Title: ENTH domain-containing protein (PICALM), Felis catus

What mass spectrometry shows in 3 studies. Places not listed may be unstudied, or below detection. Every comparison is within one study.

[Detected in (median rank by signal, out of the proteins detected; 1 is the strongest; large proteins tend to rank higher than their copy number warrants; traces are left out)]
  renal medulla: no. 660 of 2400 (1 study)
  connective tissue: no. 580 of 1800 (1 study)
  renal cortex: no. 760 of 2600 (1 study)
  oocytes: no. 2200 of 3200 (1 study)